Danio rerio msrb3, Peptide-methionine (R)-S-oxide reductase [A0A8M1P8M4]

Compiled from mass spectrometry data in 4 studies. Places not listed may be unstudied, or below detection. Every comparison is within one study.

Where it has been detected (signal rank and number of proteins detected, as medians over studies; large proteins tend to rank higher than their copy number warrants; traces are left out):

* larval trunk  #2800 of 6800 (1 study)
* ventricle  #2800 of 5000 (1 study)
* PAC2 cells  #3600 of 6400 (1 study)
* atrium  #3400 of 5300 (1 study)
* liver  #3600 of 5200 (1 study)